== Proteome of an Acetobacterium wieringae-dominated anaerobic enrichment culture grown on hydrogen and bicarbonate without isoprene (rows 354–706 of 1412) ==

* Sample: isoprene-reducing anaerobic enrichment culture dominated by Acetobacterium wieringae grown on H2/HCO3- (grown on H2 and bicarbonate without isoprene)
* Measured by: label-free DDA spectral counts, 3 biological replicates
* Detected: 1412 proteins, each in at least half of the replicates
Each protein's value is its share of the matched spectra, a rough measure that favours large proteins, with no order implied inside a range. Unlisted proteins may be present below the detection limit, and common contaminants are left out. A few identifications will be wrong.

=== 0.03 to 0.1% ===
* A0A1F2PDS2, Spermidine/putrescine-binding periplasmic protein
* A0A1F2PGD0, Flavoprotein
* accA, Acetyl-coenzyme A carboxylase carboxyl transferase subunit alpha
* accD, Acetyl-coenzyme A carboxylase carboxyl transferase subunit beta
* aceE, Pyruvate dehydrogenase E1 component from Comamonas nitrativorans
* ACFO3A_00140, TolC family protein from Comamonas nitrativorans
* ACFO3A_00280, NADP-dependent malic enzyme from Comamonas nitrativorans
* ACFO3A_00515, Aldehyde dehydrogenase family protein from Comamonas nitrativorans
* ACFO3A_01990, ABC transporter substrate-binding protein from Comamonas nitrativorans
* ACFO3A_02085, Enoyl-CoA hydratase from Comamonas nitrativorans
* ACFO3A_02415, Branched-chain amino acid ABC transporter substrate-binding protein from Comamonas nitrativorans
* ACFO3A_03380, OmpW family protein from Comamonas nitrativorans
* ACFO3A_03615, Cytochrome-c peroxidase from Comamonas nitrativorans
* ACFO3A_03670, High-affinity branched-chain amino acid ABC transporter substrate-binding protein from Comamonas nitrativorans
* ACFO3A_05670, ABC transporter substrate-binding protein from Comamonas nitrativorans
* ACFO3A_06420, Acyl-CoA dehydrogenase C-terminal domain-containing protein from Comamonas nitrativorans
* ACFO3A_06955, C-type cytochrome from Comamonas nitrativorans
* ACFO3A_07380, Amino acid ABC transporter substrate-binding protein from Comamonas nitrativorans
* ACFO3A_07615, Cytochrome b from Comamonas nitrativorans
* ACFO3A_08575, Flagellin from Comamonas nitrativorans
* ACFO3A_08595, Amino acid ABC transporter substrate-binding protein from Comamonas nitrativorans
* ACFO3A_11895, Isocitrate dehydrogenase from Comamonas nitrativorans
* ACFO3A_11975, Electron transfer flavoprotein subunit beta from Comamonas nitrativorans
* ACFO3A_14460, TRAP transporter substrate-binding protein from Comamonas nitrativorans
* ACWI_00910, Heme-binding protein
* ACWI_01230, 5-formyltetrahydrofolate cyclo-ligase
* ACWI_02800, ECF transporter S component
* ACWI_03920, Phenylacetate-coenzyme A ligase
* ACWI_06220, Homocysteine biosynthesis enzyme sulfur-incorporation domain-containing protein
* ACWI_08830, GGDEF domain-containing protein
* ACWI_13650, Oleate hydratase
* ACWI_17220, DUF4190 domain-containing protein
* ACWI_17290, DUF348 domain-containing protein
* ACWI_17850, UPF0210 protein ACWI_17850
* ACWI_18990, HlyD family secretion protein
* ACWI_19120, Zinc metallopeptidase
* ACWI_19200, Asp23/Gls24 family envelope stress response protein
* ACWI_19250, ATPase
* ACWI_19260, RNA-binding protein
* ACWI_19960, Clostridial hydrophobic W
* ACWI_20810, SPFH domain-containing protein
* ACWI_21500, RNA-binding protein
* ACWI_22360, Bacterial Ig-like domain (Group 3)
* ACWI_23010, Putative ABC transporter ATP-binding protein
* ACWI_23160, Uncharacterized protein
* ACWI_24860, DUF2252 domain-containing protein
* ACWI_25740, Nucleoid-associated protein ACWI_25740
* ACWI_25780, YtxH domain-containing protein
* ACWI_25790, DUF948 domain-containing protein
* ACWI_28430, Fumarylacetoacetate hydrolase family protein
* ACWI_30040, Bacteriohemerythrin
* ACWI_31950, Iron-dicitrate transporter substrate-binding subunit
* ACWI_34500, 5,10-methylene tetrahydromethanopterin reductase
* ACWI_35120, Putative multidrug export ATP-binding/permease protein
* ACWI_35310, Peptidase M16C associated
* ACWI_35600, Serine/threonine-protein phosphatase
* ahpC, Alkyl hydroperoxide reductase C from Comamonas nitrativorans
* amrA, AmmeMemoRadiSam system protein A
* apt, Adenine phosphoribosyltransferase
* argB, Acetylglutamate kinase
* argG, Argininosuccinate synthase
* argG, Argininosuccinate synthase from Comamonas nitrativorans
* argH, Argininosuccinate lyase
* argS, Arginine--tRNA ligase
* aroA, 3-phosphoshikimate 1-carboxyvinyltransferase
* aroG, Phospho-2-dehydro-3-deoxyheptonate aldolase
* asrA, Anaerobic sulfite reductase subunit A
* atpA_1, V-type ATP synthase alpha chain
* atpC_2, ATP synthase epsilon chain
* atpF, ATP synthase subunit b from Comamonas nitrativorans
* atpG, ATP synthase gamma chain from Comamonas nitrativorans
* bamA, Outer membrane protein assembly factor BamA from Comamonas nitrativorans
* cadA, Cd(2+)-exporting ATPase
* carA, Carbamoyl phosphate synthase small chain
* cbiF, Precorrin-4 C(11)-methyltransferase
* ccoP, Cbb3-type cytochrome c oxidase subunit from Comamonas nitrativorans
* ccpA, Catabolite control protein A
* cggR, Central glycolytic genes regulator
* cheB_1, Protein-glutamate methylesterase/protein-glutamine glutaminase
* clpB, Chaperone protein ClpB from Comamonas nitrativorans
* clpP_1, ATP-dependent Clp protease proteolytic subunit
* coaBC, Coenzyme A biosynthesis bifunctional protein CoaBC
* cobQ, Cobyric acid synthase
* cobT_1, Nicotinate-nucleotide--dimethylbenzimidazole phosphoribosyltransferase
* corA_2, Magnesium transport protein CorA
* cysK, Cysteine synthase A
* dapA, 4-hydroxy-tetrahydrodipicolinate synthase
* ddl, D-alanine--D-alanine ligase
* def, Peptide deformylase
* dhaK_4, Dihydroxyacetone kinase subunit DhaK
* dhaL_3, phosphoenolpyruvate--glycerone phosphotransferase
* dmsB, 4Fe-4S binding protein
* dnaX_2, DNA-directed DNA polymerase
* eno, Enolase from Comamonas nitrativorans
* fabF, 3-oxoacyl-[acyl-carrier-protein] synthase 2
* fba, Fructose-1,6-bisphosphate aldolase from Comamonas nitrativorans
* feoB_2, Ferrous iron transport protein B
* flgK, Flagellar hook-associated protein 1
* flgK, Flagellar hook-associated protein 1 from Comamonas nitrativorans
* flgL, Flagellar hook-associated protein FlgL from Comamonas nitrativorans
* fliD, Flagellar hook-associated protein 2 from Comamonas nitrativorans
* folP, Dihydropteroate synthase
* ftsX, Cell division protein FtsX
* ftsY, Signal recognition particle receptor FtsY
* FXB42_00165, ABC transporter ATP-binding protein
* FXB42_00240, Molybdopterin molybdenumtransferase
* FXB42_00640, NAD(P)H-dependent oxidoreductase
* FXB42_01110, Poly(Hydroxyalcanoate) granule associated protein (Phasin)
* FXB42_02495, Stage 0 sporulation protein A homolog
* FXB42_03625, UDP-glucose 6-dehydrogenase
* FXB42_04375, Uncharacterized protein
* FXB42_04960, ParB/RepB/Spo0J family partition protein
* FXB42_05165, EAL domain-containing protein
* FXB42_05190, DUF975 family protein
* FXB42_05525, Glycosyltransferase
* FXB42_05720, Universal stress protein
* FXB42_05895, Leucine-rich repeat protein
* FXB42_05955, Peptidyl-prolyl cis-trans isomerase
* FXB42_06895, HD domain-containing protein
* FXB42_07425, Flavin reductase
* FXB42_07640, NYN domain-containing protein
* FXB42_07690, AAA family ATPase
* FXB42_08170, RimK family alpha-L-glutamate ligase
* FXB42_09075, Glycerol dehydrogenase
* FXB42_09805, Copper-exporting P-type ATPase
* FXB42_09810, Uncharacterized protein
* FXB42_10255, HAMP domain-containing protein
* FXB42_10585, Metallophosphoesterase
* FXB42_10995, Uncharacterized protein
* FXB42_12265, Nitric oxide reductase activation-like protein
* FXB42_14060, DUF2207 domain-containing protein
* FXB42_14625, Outer membrane lipoprotein carrier protein LolA
* FXB42_14640, Uncharacterized protein
* FXB42_15055, DUF4445 domain-containing protein
* FXB42_16685, FAD-binding protein
* FXB42_16715, GntR family transcriptional regulator
* gap, Glyceraldehyde-3-phosphate dehydrogenase from Comamonas nitrativorans
* glgA, Glycogen synthase
* glmU, Bifunctional protein GlmU
* glnQ_1, Glutamine transport ATP-binding protein GlnQ
* glnQ_5, Amino acid ABC transporter ATP-binding protein
* glnQ_6, Glutamine transport ATP-binding protein GlnQ
* glpK_2, Glycerol kinase
* gltX, Glutamate--tRNA ligase
* glyA, Serine hydroxymethyltransferase from Comamonas nitrativorans
* gmk, Guanylate kinase
* gpmI, 2,3-bisphosphoglycerate-independent phosphoglycerate mutase
* hag_2, Flagellin
* hcp, Hydroxylamine reductase
* hisA, 1-(5-phosphoribosyl)-5-[(5-phosphoribosylamino)methylideneamino] imidazole-4-carboxamide isomerase from Comamonas nitrativorans
* hisC2, Histidinol-phosphate aminotransferase
* hisD, Histidinol dehydrogenase
* hisE, Histidine biosynthesis bifunctional protein HisIE
* hisF, Imidazole glycerol phosphate synthase subunit HisF
* hpt, Hypoxanthine phosphoribosyltransferase
* hup, DNA-binding protein HU
* hydF, [FeFe] hydrogenase H-cluster maturation GTPase HydF
* ilvD, Dihydroxy-acid dehydratase
* ilvH, Acetolactate synthase small subunit
* leuB, 3-isopropylmalate dehydrogenase
* leuD1, 3-isopropylmalate dehydratase small subunit
* lexA_1, LexA repressor
* lhgO_1, L-2-hydroxyglutarate oxidase LhgO
* livF_2, ABC transporter ATP-binding protein
* LNN31_00055, ABC transporter substrate-binding protein
* LNN31_00935, TIGR02680 family protein
* LNN31_01180, Phosphoglucomutase
* LNN31_01365, ABC transporter ATP-binding protein/permease
* LNN31_01605, ATP-binding cassette domain-containing protein
* LNN31_01690, Fructose-specific PTS transporter subunit EIIC
* LNN31_01730, Alpha-1,4 glucan phosphorylase
* LNN31_01735, Glycoside hydrolase family 13 protein
* LNN31_01755, Alpha-1,4 glucan phosphorylase
* LNN31_01890, UbiD family decarboxylase
* LNN31_01970, MoxR family ATPase
* LNN31_02100, ABC transporter substrate-binding protein
* LNN31_02540, Chitobiase/beta-hexosaminidase C-terminal domain-containing protein
* LNN31_02615, Sirohydrochlorin cobaltochelatase
* LNN31_02865, tetrahydrofolate synthase
* LNN31_02950, Alpha-ketoacid dehydrogenase subunit beta
* LNN31_02955, 2-oxo acid dehydrogenase subunit E2
* LNN31_02975, Helix-turn-helix domain-containing protein
* LNN31_03100, NAD(P)-dependent oxidoreductase
* LNN31_04205, Rpn family recombination-promoting nuclease/putative transposase
* LNN31_04350, Leucine-rich repeat protein
* LNN31_04365, Tyrosine-protein phosphatase
* LNN31_04705, Diol dehydratase reactivase subunit alpha
* LNN31_04855, ABC transporter permease
* LNN31_04935, Iron-containing alcohol dehydrogenase
* LNN31_05035, Na/Pi cotransporter family protein
* LNN31_05070, Flagellar motor protein MotB
* LNN31_05135, FapA family protein
* LNN31_05175, Flagellin N-terminal domain-containing protein
* LNN31_05270, protein-glutamate O-methyltransferase
* LNN31_06385, GBS Bsp-like repeat-containing protein
* LNN31_06395, DUF47 family protein
* LNN31_06475, Cation-translocating P-type ATPase
* LNN31_06520, Methyl-accepting chemotaxis protein
* LNN31_07175, FAD-dependent oxidoreductase
* LNN31_07185, Thymidylate synthase
* LNN31_07235, ABC transporter ATP-binding protein
* LNN31_07260, Dihydroorotase
* LNN31_07765, Ribbon-helix-helix protein CopG domain-containing protein
* LNN31_08460, ATP-binding protein
* LNN31_08475, Nucleotidyltransferase
* LNN31_08740, MFS transporter
* LNN31_10180, PAS domain S-box protein
* LNN31_10295, Phosphoadenosine phosphosulfate reductase family protein
* LNN31_10355, Lectin like domain-containing protein
* LNN31_10370, DUF3089 domain-containing protein
* LNN31_10490, Exopolyphosphatase
* LNN31_10505, Arylamine N-acetyltransferase
* LNN31_10525, Putative nitroreductase TM1586 domain-containing protein
* LNN31_11025, UDP-glucose 6-dehydrogenase
* LNN31_11495, SoxR reducing system RseC family protein
* LNN31_11810, PspA/IM30 family protein
* LNN31_11945, ABC transporter ATP-binding protein
* LNN31_11960, Exopolyphosphatase
* LNN31_12425, Uroporphyrinogen decarboxylase
* LNN31_12905, Energy-coupling factor ABC transporter ATP-binding protein
* LNN31_12935, site-specific DNA-methyltransferase (adenine-specific)
* LNN31_13275, FAD-dependent oxidoreductase
* LNN31_13345, Aminotransferase class I/II-fold pyridoxal phosphate-dependent enzyme
* LNN31_14160, 6-phosphofructokinase
* LNN31_14585, DUF3786 domain-containing protein
* LNN31_14600, 4Fe-4S binding protein
* LNN31_14680, Iron-sulfur cluster carrier protein
* LNN31_14925, UPF0342 protein LNN31_14925
* LNN31_15355, FAD-dependent oxidoreductase
* LNN31_15580, SIR2 family protein
* LNN31_15590, site-specific DNA-methyltransferase (adenine-specific)
* LNN31_15700, Gamma carbonic anhydrase family protein
* LNN31_15975, Trypsin-like peptidase domain-containing protein
* LNN31_16120, Uncharacterized protein
* LNN31_16320, Uncharacterized AAA domain-containing protein ycf46
* LNN31_16325, Uncharacterized protein
* LNN31_16340, Uncharacterized protein
* LNN31_16345, Uncharacterized protein
* LNN31_16540, Chitobiase/beta-hexosaminidase C-terminal domain-containing protein
* LNN31_16620, Iron-containing alcohol dehydrogenase
* LNN31_16635, 2-oxoacid:acceptor oxidoreductase subunit alpha
* LNN31_16650, Iron-containing alcohol dehydrogenase
* LNN31_16915, Carbonic anhydrase
* LNN31_16920, Stage 0 sporulation protein A homolog
* LNN31_17370, Serine acetyltransferase
* LNN31_19135, Cyclic-di-AMP phosphodiesterase
* LNN31_19180, Uncharacterized protein
* lptB_2, ABC transporter ATP-binding protein
* map, Methionine aminopeptidase
* mazG, Nucleoside triphosphate pyrophosphohydrolase
* mdh, Malate dehydrogenase from Comamonas nitrativorans
* metH_3, Methionine synthase
* mnmA, tRNA-specific 2-thiouridylase MnmA
* mnmE, tRNA modification GTPase MnmE
* mnmG, tRNA uridine 5-carboxymethylaminomethyl modification enzyme MnmG
* moaA, GTP 3',8-cyclase
* mop, Aldehyde oxidoreductase
* mprA_1, Stage 0 sporulation protein A homolog
* mtnP, Purine nucleoside phosphorylase
* murC, UDP-N-acetylmuramate--L-alanine ligase
* murD, UDP-N-acetylmuramoylalanine--D-glutamate ligase
* nnrE, Bifunctional NAD(P)H-hydrate repair enzyme
* norV, Anaerobic nitric oxide reductase flavorubredoxin
* nosZ, Nitrous-oxide reductase from Comamonas nitrativorans
* nrdR, Transcriptional repressor NrdR
* nusG, Transcription termination/antitermination protein NusG
* odhB, Dihydrolipoyllysine-residue succinyltransferase component of 2-oxoglutarate dehydrogenase complex from Comamonas nitrativorans
* ompA, Outer membrane protein OmpA from Comamonas nitrativorans
* paaK, Phenylacetate-coenzyme A ligase
* pabB, aminodeoxychorismate synthase
* pal, Peptidoglycan-associated lipoprotein from Comamonas nitrativorans
* pduA_1, Ethanolamine utilization microcompartment protein EutM
* pfkA, ATP-dependent 6-phosphofructokinase
* pgi, Glucose-6-phosphate isomerase
* phbB, Acetoacetyl-CoA reductase from Comamonas nitrativorans
* pnp, Polyribonucleotide nucleotidyltransferase from Comamonas nitrativorans
* polC, DNA polymerase III PolC-type
* ppk, Polyphosphate kinase
* ppx, Exopolyphosphatase
* prmA, Ribosomal protein L11 methyltransferase
* proA, Gamma-glutamyl phosphate reductase
* prs_1, Ribose-phosphate pyrophosphokinase
* purC, Phosphoribosylaminoimidazole-succinocarboxamide synthase
* purD, Phosphoribosylamine--glycine ligase
* purF, Amidophosphoribosyltransferase
* purM, Phosphoribosylformylglycinamidine cyclo-ligase
* putP, Sodium/proline symporter
* pyrB, Aspartate carbamoyltransferase
* pyrH, Uridylate kinase
* recN, DNA repair protein RecN
* rho, Transcription termination factor Rho
* rimM, Ribosome maturation factor RimM
* rlmD, 23S rRNA (Uracil(1939)-C(5))-methyltransferase RlmD
* rmlA, Glucose-1-phosphate thymidylyltransferase
* rplA, Large ribosomal subunit protein uL1 from Comamonas nitrativorans
* rplB, Large ribosomal subunit protein uL2 from Comamonas nitrativorans
* rplC, Large ribosomal subunit protein uL3 from Comamonas nitrativorans
* rplD, Large ribosomal subunit protein uL4 from Comamonas nitrativorans
* rplE, Large ribosomal subunit protein uL5 from Comamonas nitrativorans
* rplF, Large ribosomal subunit protein uL6 from Comamonas nitrativorans
* rplJ, Large ribosomal subunit protein uL10
* rplL, Large ribosomal subunit protein bL12 from Comamonas nitrativorans
* rplN, Large ribosomal subunit protein uL14 from Comamonas nitrativorans
* rplO, Large ribosomal subunit protein uL15 from Comamonas nitrativorans
* rplO, Large ribosomal subunit protein uL15
* rplV, Large ribosomal subunit protein uL22 from Comamonas nitrativorans
* rpmB, Large ribosomal subunit protein bL28
* rpmE, Large ribosomal subunit protein bL31
* rpmG, Large ribosomal subunit protein bL33
* rpoA, DNA-directed RNA polymerase subunit alpha from Comamonas nitrativorans
* rpsB, Small ribosomal subunit protein uS2 from Comamonas nitrativorans
* rpsD, Small ribosomal subunit protein uS4 from Comamonas nitrativorans
* rpsG, Small ribosomal subunit protein uS7 from Comamonas nitrativorans
* rpsI, Small ribosomal subunit protein uS9
* rpsJ, Small ribosomal subunit protein uS10 from Comamonas nitrativorans
* rpsJ, Small ribosomal subunit protein uS10
* rpsO, Small ribosomal subunit protein uS15
* rpsQ, Small ribosomal subunit protein uS17
* rpsR, Small ribosomal subunit protein bS18
* rqcH, Rqc2 homolog RqcH
* rsmG, Ribosomal RNA small subunit methyltransferase G
* ruvB, Holliday junction branch migration complex subunit RuvB
* sdhA, Succinate dehydrogenase flavoprotein subunit from Comamonas nitrativorans
* secE, Protein translocase subunit SecE
* secF, Protein-export membrane protein SecF
* secY, Protein translocase subunit SecY
* sepF, Cell division protein SepF
* skfE, SkfA peptide export ATP-binding protein SkfE
* smc, Chromosome partition protein Smc
* spoVG, Putative septation protein SpoVG
* ssbA_2, Single-stranded DNA-binding protein
* stp_2, Serine/threonine phosphatase stp
* sucD, Succinate--CoA ligase from Comamonas nitrativorans
* tap_23, Methyl-accepting chemotaxis protein
* thiI, Probable tRNA sulfurtransferase
* thyX, Flavin-dependent thymidylate synthase
* trpA, Tryptophan synthase alpha chain
* trpB, Tryptophan synthase beta chain
* trpD2, Anthranilate phosphoribosyltransferase
* trxA_1, Thioredoxin
* tsf, Elongation factor Ts from Comamonas nitrativorans
* tufA_1, Elongation factor Tu
* uvrA, UvrABC system protein A
* valS, Valine--tRNA ligase from Comamonas nitrativorans
* xpt, Xanthine phosphoribosyltransferase
* xre_3, HTH-type transcriptional regulator Xre
* yecS_1, Amino acid ABC transporter permease
* yegE_6, Putative diguanylate cyclase YegE
* yjmB_2, MFS transporter
* ypdA_2, histidine kinase
* ywaC, GTP pyrophosphokinase YwaC
* yycF_1, Stage 0 sporulation protein A homolog
* zapA, Cell division protein ZapA